**Guanine nucleotide-binding protein G(t) subunit alpha-2 (Gnat2), Mus musculus**

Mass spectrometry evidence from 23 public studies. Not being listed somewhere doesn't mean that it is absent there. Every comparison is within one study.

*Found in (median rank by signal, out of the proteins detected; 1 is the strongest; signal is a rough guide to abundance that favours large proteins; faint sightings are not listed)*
cone photoreceptors; no. 20 of 1100 (1 study)
retina; no. 750 of 3100 (15 studies, middle half 660 to 930)
neural retina; no. 1100 of 6200 (2 studies, 970 to 1300)
NIH-3T3 cells; no. 2700 of 5700 (1 study)
pancreatic islets; no. 3800 of 8500 (2 studies, 3000 to 4600)

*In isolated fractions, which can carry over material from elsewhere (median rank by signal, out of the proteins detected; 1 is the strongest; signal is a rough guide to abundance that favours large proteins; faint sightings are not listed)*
retina photoreceptor segments, photoreceptor segments; no. 260 of 3000 (1 study)
retina, membranes; no. 650 of 4200 (1 study)

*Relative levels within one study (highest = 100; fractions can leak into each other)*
cone photoreceptors 100, retina 26, rod photoreceptors 1

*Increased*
immortalized adult-derived mouse microglial (IMG) cells; Kdm5b knockout pool vs wild type: 2-fold (n=3)

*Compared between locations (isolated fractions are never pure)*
Mus musculus; outer nuclear layer vs photoreceptor segments, in control mice: 14-fold lower (n=6)